Title: Homo sapiens C7orf57 Uncharacterized protein C7orf57

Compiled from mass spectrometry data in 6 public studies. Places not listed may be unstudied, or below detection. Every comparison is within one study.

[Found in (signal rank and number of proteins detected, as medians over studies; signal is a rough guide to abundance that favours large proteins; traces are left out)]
nasal epithelium ALI culture	#1000 of 4300 (1 study)
lung airway cells	#660 of 1500 (1 study)
nasal epithelium ALI culture (Homo sapiens with Severe acute respiratory syndrome coronavirus 2)	#1100 of 4300 (1 study)
small airway	#1700 of 2600 (1 study)
bronchoalveolar lavage fluid	#3200 of 4600 (1 study)
SEM cells	#4900 of 8100 (1 study)

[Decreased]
airway cells laser-microdissected from human lung tissue sections; fibrotic uninvolved airways vs non-fibrotic control airways: 3-fold (n=6)
airway cells laser-microdissected from human lung tissue sections; fibrotic honeycomb airways vs non-fibrotic control airways: 3.8-fold (n=6)

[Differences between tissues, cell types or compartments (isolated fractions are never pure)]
laser-microdissected epithelial cells from human fallopian tube lesions and high-grade serous carcinoma; FOXJ1-positive vs FOXJ1-negative epithelium: 2.8-fold higher (n=25)